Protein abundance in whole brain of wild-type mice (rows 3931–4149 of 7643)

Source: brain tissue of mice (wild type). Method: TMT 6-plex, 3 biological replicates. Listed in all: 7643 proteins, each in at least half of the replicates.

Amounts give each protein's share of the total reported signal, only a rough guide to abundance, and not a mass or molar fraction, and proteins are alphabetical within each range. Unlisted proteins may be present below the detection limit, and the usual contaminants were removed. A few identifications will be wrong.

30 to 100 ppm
* Regulator of MON1-CCZ1 complex (3110002H16Rik)
* Phospholipid-transporting ATPase ABCA1 (Abca1)
* Broad substrate specificity ATP-binding cassette transporter ABCG2 (Abcg2)
* Phospholipase ABHD3 (Abhd3)
* Abl1 protein (Abl1)
* Angiotensin I converting enzyme (Peptidyl-dipeptidase A) 1 (Ace)
* Adenylate cyclase 3, isoform CRA_b (Adcy3)
* Pituitary adenylate cyclase-activating polypeptide type I receptor (Adcyap1r1)
* Cytosolic carboxypeptidase 6 (Agbl4)
* Alkyldihydroxyacetonephosphate synthase, peroxisomal (Agps)
* Cytosolic carboxypeptidase 1 (Agtpbp1)
* A-kinase anchor protein 1, mitochondrial (Akap1)
* Retinal dehydrogenase 2 (Aldh1a2)
* Anaphase-promoting complex subunit 5 (Anapc5)
* Ankyrin repeat domain-containing protein 13D (Ankrd13d)
* Serine/threonine-protein phosphatase 6 regulatory ankyrin repeat subunit A (Ankrd28)
* Ankyrin repeat domain 34A (Ankrd34a)
* AP-1 complex subunit sigma-2 (Ap1s2)
* Putative uncharacterized protein (Ap3s2)
* Amyloid beta precursor protein binding family B member 1 (Apbb1)
* Adenomatous polyposis coli protein 2 (Apc2)
* Apolipoprotein A-II (Apoa2)
* Arf-GAP with Rho-GAP domain, ANK repeat and PH domain-containing protein 1 (Arap1)
* Rho GTPase-activating protein 12 (Arhgap12)
* Putative uncharacterized protein (Arhgap33)
* Rho guanine nucleotide exchange factor 1 (Arhgef1)
* ADP-ribosylation factor-like protein 15 (Arl15)
* Copper-transporting ATPase 1 (Atp7a)
* ATP synthase protein 8 (ATP8)
* Advillin (Avil)
* Galactosylgalactosylxylosylprotein 3-beta-glucuronosyltransferase 3 (B3gat3)
* BRISC and BRCA1-A complex member 2 (Babam2)
* Putative uncharacterized protein (Bbs7)
* B-cell lymphoma/leukemia 11B (Bcl11b)
* Biorientation of chromosomes in cell division protein 1-like 1 (Bod1l)
* BRI3-binding protein (Bri3bp)
* Complement C1q tumor necrosis factor-related protein 4 (C1qtnf4)
* Calcium-binding protein 39-like (Cab39l)
* Voltage-dependent calcium channel gamma subunit (Cacng2)
* Putative uncharacterized protein (Carhsp1)
* Carnosine synthase 1 (Carns1)
* Caskin-2 (Caskin2)
* Caveolae-associated protein 2 (Cavin2)
* Cell division cycle protein 27 homolog (Cdc27)
* Hsp90 co-chaperone Cdc37-like 1 (Cdc37l1)
* CDP-diacylglycerol--inositol 3-phosphatidyltransferase (Cdipt)
* Cell surface hyaluronidase (Cemip2)
* Centrosomal protein of 97 kDa (Cep97)
* Ceramide transfer protein (Cert1)
* Chromogranin-A (Chga)
* Chloride transport protein 6 (Clcn6)
* CAP-Gly domain-containing linker protein 3 (Clip3)
* Cellular nucleic acid binding protein, isoform CRA_a (Cnbp)
* Conserved oligomeric Golgi complex subunit 3 (Cog3)
* Putative uncharacterized protein (Cog6)
* COMM domain-containing protein 9 (Commd9)
* Cytochrome c oxidase assembly protein COX14 (Cox14)
* Cleavage and polyadenylation specificity factor subunit 2 (Cpsf2)
* Cathepsin F (Ctsf)
* Copper homeostasis protein cutC homolog (Cutc)
* Spliceosome-associated protein CWC15 homolog (Cwc15)
* CWF19-like protein 1 (Cwf19l1)
* Cytohesin-1 (Cyth1)
* Death-associated kinase 3, isoform CRA_a (Dapk3)
* Netrin receptor DCC (Dcc)
* Dynactin subunit 5 (Dctn5)
* Doublecortin, isoform CRA_d (Dcx)
* DDRGK domain-containing protein 1 (Ddrgk1)
* DENN domain-containing protein 11 (Dennd11)
* DENN domain-containing protein 1A (Dennd1a)
* Disks large homolog 5 (Dlg5)
* DNA methyltransferase 1-associated protein 1 (Dmap1)
* DnaJ homolog subfamily B member 12 (Dnajb12)
* Delta and Notch-like epidermal growth factor-related receptor (Dner)
* E3 ubiquitin-protein ligase DZIP3 (Dzip3)
* Endothelin-converting enzyme 1 (Ece1)
* Ephrin B1, isoform CRA_a (Efnb1)
* Epidermal growth factor receptor (Egfr)
* Eukaryotic translation initiation factor 4E transporter (Eif4enif1)
* ELAV-like protein 2 (Elavl2)
* Elongin-A (Eloa)
* E1A-binding protein p400 (Ep400)
* Ephrin type-B receptor 3 (Ephb3)
* Persulfide dioxygenase ETHE1, mitochondrial (Ethe1)
* Exosome complex component 10 (Exosc10)
* Putative uncharacterized protein (F13a1)
* Protein FAM185A (Fam185a)
* Protein FAM234A (Fam234a)
* F-BAR domain only protein 2 (Fcho2)
* Fermitin family homolog 3 (Fermt3)
* Pre-mRNA 3'-end-processing factor FIP1 (Fip1l1)
* Alpha-ketoglutarate-dependent dioxygenase FTO (Fto)
* Gamma-aminobutyric acid receptor-associated protein (Gabarap)
* UDP-glucose 4-epimerase (Gale)
* Glutamine amidotransferase-like class 1 domain-containing protein 1 (Gatd1)
* Golgi to ER traffic protein 4 homolog (Get4)
* Putative uncharacterized protein (Gmppa)
* Guanine nucleotide-binding protein subunit beta-4 (Gnb4)
* Golgi SNAP receptor complex member 1 (Gosr1)
* Glutamate receptor, metabotropic 8 (Grm8)
* G-rich sequence factor 1 (Grsf1)
* Hydroxyacylglutathione hydrolase-like protein (Haghl)
* Hyaluronan and proteoglycan link protein 3 (Hapln3)
* Histone deacetylase (Hdac1)
* Protein-cysteine N-palmitoyltransferase HHAT-like protein (Hhatl)
* Hsp70-binding protein 1 (Hspbp1)
* Isopentenyl-diphosphate Delta-isomerase 1 (Idi1)
* Ig mu chain C region (Ighm)
* IgLON family member 5 (Iglon5)
* Interleukin-1 receptor accessory protein-like 1 (Il1rapl1)
* Putative phosphatase, isoform CRA_d (Inpp5k)
* Integrator complex subunit 6 (Ints6)
* Immunity-related GTPase family M protein 1 (Irgm1)
* Inter-alpha trypsin inhibitor, heavy chain 2 (Itih2)
* Inositol 1,4,5-trisphosphate 3-kinase B (Itpkb)
* Potassium voltage-gated channel subfamily A member 6 (Kcna6)
* Small conductance calcium-activated potassium channel protein 2 (Kcnn2)
* Lysine-specific histone demethylase 1A (Kdm1a)
* Protein Kif13b (Kif13b)
* Kin of IRRE-like protein 3 (Kirrel3)
* Kinase non-catalytic C-lobe domain (KIND) containing 1 (Kndc1)
* Lysosome-associated membrane glycoprotein 5 (Lamp5)
* La-related protein 6 (Larp6)
* LETM1 domain-containing protein 1 (Letmd1)
* Hormone-sensitive lipase (Lipe)
* G-protein coupled receptor-associated protein LMBRD2 (Lmbrd2)
* Protein LSM14 homolog A (Lsm14a)
* LSM4 homolog, U6 small nuclear RNA associated (S. cerevisiae), isoform CRA_b (Lsm4)
* Mitogen-activated protein kinase kinase kinase 13 (Map3k13)
* Mitogen-activated protein kinase kinase kinase kinase 2 (Map4k2)
* Mapk8 protein (Mapk8)
* Methyl-CpG-binding domain protein 3 (Mbd3)
* Lactadherin (Mfge8)
* Mib1 protein (Mib1)
* MOB kinase activator 2 (Mob2)
* Putative uncharacterized protein (Mob4)
* Adenylyltransferase and sulfurtransferase MOCS3 (Mocs3)
* Large ribosomal subunit protein bL19m (Mrpl19)
* Large ribosomal subunit protein uL2m (Mrpl2)
* Large ribosomal subunit protein mL53 (Mrpl53)
* Large ribosomal subunit protein mL63 (Mrpl57)
* Magnesium transporter MRS2 homolog, mitochondrial (Mrs2)
* Myotubularin-related protein 12 (Mtmr12)
* c-Myc-binding protein (Mycbp)
* NEDD4-binding protein 1 (N4bp1)
* Asparaginyl-tRNA synthetase (Nars2)
* NADH dehydrogenase [ubiquinone] 1 alpha subcomplex subunit 11 (Ndufa11)
* Merlin (Nf2)
* Na(+)/H(+) exchange regulatory cofactor NHE-RF2 (Nherf2)
* Neuroligin 4-like (Nlgn4l)
* NPC intracellular cholesterol transporter 1 (Npc1)
* Putative uncharacterized protein (Npepl1)
* Netrin-G1 (Ntng1)
* NT-3 growth factor receptor (Ntrk3)
* Serine/threonine-protein kinase OSR1 (Oxsr1)
* Programmed cell death protein 4 (Pdcd4)
* PHD finger protein 3 (Phf3)
* Putative phospholipase B-like 2 (Plbd2)
* Pleckstrin homology domain-containing family O member 2 (Plekho2)
* Peptidyl-prolyl cis-trans isomerase (Ppih)
* Serine/threonine-protein phosphatase PP1-alpha catalytic subunit (Ppp1ca)
* Protein phosphatase 1 regulatory inhibitor subunit 16B (Ppp1r16b)
* Protein phosphatase 1 regulatory subunit 1A (Ppp1r1a)
* Protein phosphatase 1 regulatory subunit 3F (Ppp1r3f)
* Serine/threonine-protein phosphatase 2A catalytic subunit alpha isoform (Ppp2ca)
* Protein phosphatase PTC7 homolog (Pptc7)
* 5'-AMP-activated protein kinase subunit beta-2 (Prkab2)
* Proteasome activator complex subunit 3 (Psme3)
* Prostaglandin reductase 2 (Ptgr2)
* Putative peptidyl-tRNA hydrolase PTRHD1 (Ptrhd1)
* Purine-rich element-binding protein gamma (Purg)
* Rab GTPase-binding effector protein 2 (Rabep2)
* Rasgef1a protein (Rasgef1a)
* Riboflavin kinase (Rfk)
* Mitochondrial Rho GTPase 2 (Rhot2)
* RAD50-interacting protein 1 (Rint1)
* Required for meiotic nuclear division protein 1 homolog (Rmnd1)
* Sterile alpha motif domain-containing protein 14 (Samd14)
* Selenoprotein F (Selenof)
* Sentrin-specific protease 7 (Senp7)
* NAD-dependent protein deacetylase sirtuin-3 (Sirt3)
* Sodium-dependent phosphate transporter 1 (Slc20a1)
* Telomerase-binding protein EST1A (Smg6)
* Sperm-associated antigen 7 (Spag7)
* Serine/arginine-rich splicing factor 6 (Srsf6)
* Signal transducing adaptor molecule (SH3 domain and ITAM motif) 2 (Stam2)
* Stard10 protein (Stard10)
* Putative uncharacterized protein (Stx6)
* Syntaxin-8 (Stx8)
* Small ubiquitin-related modifier 1 (Sumo1)
* SUN domain-containing protein 2 (Sun2)
* Synaptophysin-like protein 1 (Sypl1)
* Synaptotagmin-5 (Syt5)
* Synaptotagmin-like protein 2 (Sytl2)
* TBC1 domain family member 23 (Tbc1d23)
* MKIAA4036 protein (Tm9sf3)
* Transmembrane protein 106B (Tmem106b)
* Transmembrane protein 132E (Tmem132e)
* DNA topoisomerase 3-beta-1 (Top3b)
* Tpd52l1 protein (Tpd52l1)
* Trafficking protein particle complex 1, isoform CRA_b (Trappc1)
* Protein tweety homolog 2 (Ttyh2)
* Tubulin gamma chain (Tubg1)
* Thioredoxin, mitochondrial (Txn2)
* Tyrosine-protein kinase receptor TYRO3 (Tyro3)
* Netrin receptor UNC5A (Unc5a)
* Vesicle-associated membrane protein 4 (Vamp4)
* Actin-binding protein WASF2 (Wasf2)
* MCG14935, isoform CRA_a (Wdr20)
* pre-mRNA 3' end processing protein WDR33 (Wdr33)
* WD repeat domain phosphoinositide-interacting protein 4 (Wdr45)
* Xenotropic and polytropic retrovirus receptor 1 (Xpr1)
* YTH domain-containing family protein 2 (Ythdf2)
* Zinc finger CCCH domain-containing protein 14 (Zc3h14)
* Protein zer-1 homolog (Zer1)
* Abscission/NoCut checkpoint regulator (Zfyve19)
* Zinc finger protein 385A (Znf385a)
* Zinc finger Ran-binding domain-containing protein 2 (Zranb2)
* Protein zyg-11 homolog B (Zyg11b)